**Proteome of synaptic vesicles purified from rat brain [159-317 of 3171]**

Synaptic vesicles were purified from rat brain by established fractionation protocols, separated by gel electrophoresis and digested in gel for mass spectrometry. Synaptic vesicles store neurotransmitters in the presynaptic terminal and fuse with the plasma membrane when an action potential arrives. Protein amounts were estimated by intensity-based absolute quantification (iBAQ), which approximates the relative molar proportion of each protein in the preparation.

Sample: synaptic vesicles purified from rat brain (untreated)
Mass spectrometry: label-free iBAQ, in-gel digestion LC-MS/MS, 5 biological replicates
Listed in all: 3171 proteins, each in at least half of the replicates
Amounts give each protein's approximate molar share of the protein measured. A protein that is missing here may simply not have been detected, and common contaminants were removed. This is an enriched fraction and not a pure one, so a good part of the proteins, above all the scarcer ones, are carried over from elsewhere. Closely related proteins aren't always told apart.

Stx7 Syntaxin-7 [O70257] [0.054%, usual location: early endosome membrane]
Ntm [G3V964] [0.053%]
Hspa8 Heat shock cognate 71 kDa protein [P63018] [0.052%, usual location: cytoplasm and melanosome]
Psmd6 26S proteasome non-ATPase regulatory subunit 6 [Q6PCT9] [0.052%]
Vamp7 Vesicle-associated membrane protein 7 [Q9JHW5] [0.052%, usual location: cytoplasmic vesicle and secretory vesicle membrane]
Btbd17 BTB domain containing 17 [D4A8L9] [0.051%]
Rhob Rho-related GTP-binding protein RhoB [P62747] [0.051%, usual location: late endosome membrane and cell membrane]
Rab4a Ras-related protein Rab-4A [P05714] [0.051%, usual location: membrane and cytoplasm]
Mblac2 Acyl-coenzyme A thioesterase MBLAC2 [D4A249] [0.051%]
Atp6ap2 Renin receptor [Q6AXS4] [0.051%, usual location: endoplasmic reticulum and lysosome]
Paics Bifunctional phosphoribosylaminoimidazole carboxylase/phosphoribosylaminoimidazole succinocarboxamide synthetase [P51583] [0.05%]
Psmd7 Proteasome 26S subunit, non-ATPase 7 [D4AEH3] [0.05%]
Arfip2 Arfaptin-2 [Q6AY65] [0.049%, usual location: Golgi]
Sv2c Synaptic vesicle glycoprotein 2C [Q9Z2I6] [0.049%, usual location: cytoplasmic vesicle and secretory vesicle]
Psmb3 Proteasome subunit beta type-3 [P40112] [0.048%, usual location: cytoplasm and nucleus]
Opcml Opioid-binding protein/cell adhesion molecule [P32736] [0.048%, usual location: cell membrane]
Eef1a2 Elongation factor 1-alpha 2 [P62632] [0.048%, usual location: endoplasmic reticulum]
Rab33a small monomeric GTPase [D3ZCU8] [0.048%]
Arpc1a Actin-related protein 2/3 complex subunit 1A [Q99PD4] [0.047%, usual location: cytoplasm and cytoskeleton]
Psmd3 [Q5U2S7] [0.047%]
Ap1b1 AP-1 complex subunit beta-1 [P52303] [0.046%, usual location: Golgi and cytoplasmic vesicle]
Lsamp Limbic system-associated membrane protein [Q62813] [0.045%, usual location: cell membrane]
Negr1 Neuronal growth regulator 1 [Q9Z0J8] [0.044%, usual location: cell membrane]
Capza2 F-actin-capping protein subunit alpha-2 [Q3T1K5] [0.044%]
Psmb7 Proteasome subunit beta type-7 [Q9JHW0] [0.044%, usual location: cytoplasm and nucleus]
Rab30 RAB30, member RAS onco family [Q5BK72] [0.043%]
Arfip1 Arfaptin-1 [Q9JHU5] [0.043%, usual location: Golgi]
Pick1 PRKCA-binding protein [Q9EP80] [0.043%, usual location: cytoplasm and perinuclear region]
Trappc5 Trafficking protein particle complex subunit 5 [B0BNE3] [0.043%]
Praf2 PRA1 family protein [A0A0G2JTX2] [0.042%]
Rtn4 Reticulon-4 [Q9JK11] [0.042%, usual location: endoplasmic reticulum and cell membrane]
Snx2 Sorting nexin-2 [B2RYP4] [0.042%]
Psmd14 [Q4V8E2] [0.042%]
Tpd52l2 Tumor protein D54 [Q6PCT3] [0.041%]
Cadm3 Cell adhesion molecule 3 [Q1WIM3] [0.041%, usual location: cell membrane and cell junction]
Capzb F-actin-capping protein subunit beta [Q5XI32] [0.041%, usual location: cytoplasm and cytoskeleton]
Trappc6b Trafficking protein particle complex subunit 6B [D3ZES2] [0.041%]
Vti1a Vesicle transport through interaction with t-SNAREs homolog 1A [Q9JI51] [0.041%, usual location: membrane and cytoplasmic vesicle]
Ncam1 Neural cell adhesion molecule 1 [A0A0G2K0M8] [0.041%]
Psmd12 26S proteasome non-ATPase regulatory subunit 12 [Q5XIC6] [0.041%]
Rab39a small monomeric GTPase [D3ZZP2] [0.04%]
Mfsd4a Major facilitator superfamily domain-containing protein 4A [A0A0G2K6P5] [0.04%]
Cd9 CD9 antigen [P40241] [0.04%, usual location: cell membrane and membrane]
Syt5 Synaptotagmin-5 [P47861] [0.04%, usual location: cytoplasmic vesicle and secretory vesicle]
Cystm1 Cysteine-rich and transmembrane domain-containing protein 1 [D3ZR95] [0.04%]
Rab18 Ras-related protein Rab-18 [Q5EB77] [0.039%, usual location: endoplasmic reticulum and Golgi]
Dync1h1 Cytoplasmic dynein 1 heavy chain 1 [P38650] [0.038%, usual location: cytoplasm and cytoskeleton]
Rab4b Ras-related protein Rab-4B [P51146] [0.038%, usual location: cell membrane and early endosome membrane]
Psmc6 26S proteasome regulatory subunit 10B [G3V6W6] [0.038%]
Mfsd6 Major facilitator superfamily domain-containing protein 6 [D3ZCJ3] [0.038%]
Vps33b Vacuolar protein sorting-associated protein 33B [Q63616] [0.037%, usual location: late endosome membrane and lysosome]
Glud1 Glutamate dehydrogenase 1, mitochondrial [P10860] [0.037%, usual location: mitochondrion and endoplasmic reticulum]
Psmc5 26S proteasome regulatory subunit 8 [P62198] [0.037%, usual location: cytoplasm and nucleus]
Psmd1 26S proteasome non-ATPase regulatory subunit 1 [O88761] [0.037%]
Tubb5 Tubulin beta-5 chain [P69897] [0.036%, usual location: cytoplasm and cytoskeleton]
Rab33b small monomeric GTPase [F1LW77] [0.036%]
Dctn1 Dynactin subunit 1 [P28023] [0.035%, usual location: cytoplasm and cytoskeleton]
Trappc1 Trafficking protein particle complex subunit 1 [Q2KMM2] [0.035%, usual location: Golgi and endoplasmic reticulum]
Rps20 Small ribosomal subunit protein uS10 [P60868] [0.035%, usual location: cytoplasm]
Cmtm4 CKLF-like MARVEL transmembrane domain containing 4 [D4A110] [0.034%]
Snap47 Synaptosomal-associated protein 47 [Q6P6S0] [0.034%, usual location: endomembrane system and cytoplasm]
Rps14 Small ribosomal subunit protein uS11 [P13471] [0.034%, usual location: cytoplasm and nucleus]
Syt17 Synaptotagmin-17 [A0A0G2K9H6] [0.034%]
Gpm6b Glycoprotein m6b [A0A0G2JZB8] [0.033%]
Cntn1 Contactin-1 [Q63198] [0.033%, usual location: cell membrane]
Sirpa Tyrosine-protein phosphatase non-receptor type substrate 1 [P97710] [0.033%, usual location: membrane]
Atl1 Atlastin-1 [Q6PST4] [0.033%, usual location: endoplasmic reticulum and Golgi]
Nipal3 NIPA-like domain containing 3 [D3ZZI0] [0.033%]
Epb41l2 Erythrocyte membrane protein band 4.1-like 2 [D3ZDT1] [0.033%]
Psmd8 26S proteasome non-ATPase regulatory subunit 8 [F1LMQ3] [0.032%]
Rab15 Ras-related protein Rab-15 [P35289] [0.032%, usual location: cell membrane]
Arl6ip5 PRA1 family protein 3 [Q9ES40] [0.032%, usual location: endoplasmic reticulum and cell membrane]
Ppm1h Protein phosphatase 1H [Q5M821] [0.031%, usual location: nucleus and cytoplasm]
Dpp6 A-type potassium channel modulatory protein DPP6 [P46101] [0.031%, usual location: cell membrane]
Hras GTPase HRas [P20171] [0.031%, usual location: cell membrane and Golgi]
Psmc3 [Q6P6U2] [0.031%]
Pygm Glycogen phosphorylase, muscle form [P09812] [0.031%]
Dnpep Aspartyl aminopeptidase [Q4V8H5] [0.031%]
Rpl7a Large ribosomal subunit protein eL8 [P62425] [0.031%, usual location: cytoplasm]
Actr3 Actin-related protein 3 [Q4V7C7] [0.03%, usual location: cytoplasm and cytoskeleton]
Psmc1 26S proteasome regulatory subunit 4 [P62193] [0.03%, usual location: cytoplasm and nucleus]
Anxa6 Annexin A6 [P48037] [0.03%, usual location: cytoplasm and melanosome]
Vapb Vesicle-associated membrane protein-associated protein B [Q9Z269] [0.03%, usual location: endoplasmic reticulum]
Psmc4 26S proteasome regulatory subunit 6B [Q63570] [0.029%, usual location: cytoplasm and nucleus]
Cd200 Cd200 molecule [A0A5D0] [0.029%]
Hdac11 Histone deacetylase 11 [B2GUW3] [0.029%]
Stx6 Syntaxin-6 [Q63635] [0.029%, usual location: Golgi and recycling endosome membrane]
Rab12 Ras-related protein Rab-12 [P35284] [0.029%, usual location: recycling endosome membrane and lysosome]
Rab6b Ras-related protein Rab-6B [A0A0G2JT78] [0.029%]
Dnajc6 Auxilin [A0A0G2JY26] [0.028%]
Trappc2l Trafficking protein particle complex subunit 2-like protein [B2RYU6] [0.028%, usual location: cytoplasm and perinuclear region]
Tubb3 Tubulin beta-3 chain [Q4QRB4] [0.028%, usual location: cytoplasm and cytoskeleton]
Pygb Alpha-1,4 glucan phosphorylase [G3V6Y6] [0.028%]
Cd47 Leukocyte surface antigen CD47 [P97829] [0.028%, usual location: cell membrane]
Rpl10a Large ribosomal subunit protein uL1 [P62907] [0.028%, usual location: cytoplasm]
Ehd3 EH domain-containing protein 3 [Q8R491] [0.027%, usual location: recycling endosome membrane and cell membrane]
Amph Amphiphysin [O08838] [0.027%, usual location: cytoplasmic vesicle and secretory vesicle]
Arpc5l Actin-related protein 2/3 complex subunit 5-like protein [A1L108] [0.027%, usual location: cytoplasm and cytoskeleton]
Arf6 ADP-ribosylation factor 6 [P62332] [0.027%, usual location: cytoplasm and cytosol]
Rps3 Small ribosomal subunit protein uS3 [P62909] [0.027%, usual location: cytoplasm and nucleus]
Pdia3 Protein disulfide-isomerase A3 [P11598] [0.027%, usual location: endoplasmic reticulum and melanosome]
Trappc8 Trafficking protein particle complex subunit 8 [F1M9W9] [0.026%]
Rps18 Small ribosomal subunit protein uS13 [P62271] [0.026%, usual location: cytoplasm]
Dynll2 Dynein light chain 2, cytoplasmic [Q78P75] [0.025%, usual location: cytoplasm and cytoskeleton]
Rpl18 Large ribosomal subunit protein eL18 [P12001] [0.025%, usual location: cytoplasm and cytosol]
Dync1li1 Cytoplasmic dynein 1 light intermediate chain 1 [Q9QXU8] [0.025%, usual location: cytoplasm and chromosome]
Actr3b Actin related protein 3B [F1LY09] [0.025%]
Anxa4 Annexin A4 [P55260] [0.025%, usual location: zymogen granule membrane]
Ly6h Lymphocyte antigen 6H [F1LNW6] [0.025%]
Actr1a Alpha-centractin [P85515] [0.024%, usual location: cytoplasm and cytoskeleton]
Trappc12 Trafficking protein particle complex subunit 12 [D3ZE49] [0.024%]
Hnrnpa2b1 Heterogeneous nuclear ribonucleoproteins A2/B1 [A7VJC2] [0.024%, usual location: nucleus and cytoplasm]
Phaf1 Phagosome assembly factor 1 [O08654] [0.024%, usual location: cytoplasm and preautophagosomal structure]
Ldhb L-lactate dehydrogenase B chain [P42123] [0.023%, usual location: cytoplasm and mitochondrion]
Cpne4 Copine-4 [F1M0Z3] [0.023%]
Cyfip2 Cytoplasmic FMR1-interacting protein [A0A0G2JT63] [0.023%]
Myadm Myeloid-associated differentiation marker [Q6VBQ5] [0.023%, usual location: membrane]
Trappc10 Trafficking protein particle complex subunit 10 [F1MAQ4] [0.023%]
Cpne5 Copine-5 [D3ZGN2] [0.023%]
Map1lc3a Microtubule-associated protein 1 light chain 3 alpha [Q6XVN8] [0.023%, usual location: endomembrane system and cytoplasmic vesicle]
Gpd1l Glycerol-3-phosphate dehydrogenase [D3ZAP9] [0.023%]
Trappc11 Trafficking protein particle complex subunit 11 [D3ZHI8] [0.023%]
Rpl17 Large ribosomal subunit protein uL22 [P24049] [0.023%, usual location: cytoplasm]
Rpl23a Large ribosomal subunit protein uL23 [P62752] [0.022%, usual location: cytoplasm and nucleus]
Rab21 Ras-related protein Rab-21 [Q6AXT5] [0.022%, usual location: endoplasmic reticulum and Golgi]
Rpl22 Large ribosomal subunit protein eL22 [Q6PDV8] [0.022%]
Rpl4 Large ribosomal subunit protein uL4 [P50878] [0.022%, usual location: cytoplasm]
A0A0G2JTW1 [0.022%]
Rpl12 Large ribosomal subunit protein uL11 [P23358] [0.022%, usual location: cytoplasm]
Sec22b Vesicle-trafficking protein SEC22b [Q4KM74] [0.022%, usual location: endoplasmic reticulum and Golgi]
Tubb4b Tubulin beta-4B chain [Q6P9T8] [0.022%, usual location: cytoplasm and cytoskeleton]
Reep6 Receptor expression-enhancing protein 6 [Q5XI60] [0.022%, usual location: endoplasmic reticulum and cytoplasmic vesicle]
Cisd2 CDGSH iron sulfur domain 2 [D4AAE9] [0.021%]
Dnm3 Dynamin-3 [Q08877] [0.021%, usual location: cytoplasm and cytoskeleton]
Vsnl1 Visinin-like protein 1 [P62762] [0.021%]
Pcyox1 Prenylcysteine oxidase 1 [Q99ML5] [0.021%, usual location: lysosome]
Cadm2 Cell adhesion molecule 2 [Q1WIM2] [0.021%, usual location: cell membrane and synapse]
Rpl7 Large ribosomal subunit protein uL30 [P05426] [0.021%, usual location: cytoplasm]
Prps1 Ribose-phosphate pyrophosphokinase 1 [P60892] [0.021%]
Ap3s1 Adaptor related protein complex 3 subunit sigma 1 [G3V9Y9] [0.021%]
Alg2 Alpha-1,3/1,6-mannosyltransferase ALG2 [G3V6U3] [0.02%]
Atp1a1 Sodium/potassium-transporting ATPase subunit alpha-1 [P06685] [0.02%, usual location: cell membrane and basolateral cell membrane]
Nckap1 Nck-associated protein 1 [P55161] [0.02%, usual location: cell membrane and cell projection]
Lmbrd2 LMBR1 domain containing 2 [D3ZUP8] [0.02%]
Ica1 Islet cell autoantigen 1 [Q63054] [0.02%, usual location: cytoplasm and cytosol]
Rps4x Small ribosomal subunit protein eS4 [P62703] [0.02%, usual location: cytoplasm and nucleus]
Trappc2 Trafficking protein particle complex 2 [Q5BJL8] [0.02%]
Tuba4a Tubulin alpha-4A chain [Q5XIF6] [0.02%, usual location: cytoplasm and cytoskeleton]
LOC682489 [D4A4F9] [0.02%]
Rab2b [Q3B7V5] [0.02%]
Snap29 Synaptosomal-associated protein 29 [Q9Z2P6] [0.02%, usual location: cytoplasm and Golgi]
Canx Calnexin [P35565] [0.02%, usual location: endoplasmic reticulum and mitochondrion]
Vipas39 Spermatogenesis-defective protein 39 homolog [Q5PQN6] [0.02%, usual location: cytoplasm and cytoplasmic vesicle]
Rdh14 Retinol dehydrogenase 14 [D3ZUY0] [0.02%]
Rpl8 Large ribosomal subunit protein uL2 [P62919] [0.02%, usual location: cytoplasm]
Cd59 CD59 glycoprotein [P27274] [0.02%, usual location: cell membrane and secreted]
Faim2 Protein lifeguard 2 [O88407] [0.02%, usual location: cell membrane and membrane raft]
Rpl27 Large ribosomal subunit protein eL27 [P61354] [0.02%, usual location: cytoplasm and cytosol]
Rps8 Small ribosomal subunit protein eS8 [P62243] [0.02%, usual location: cytoplasm and membrane]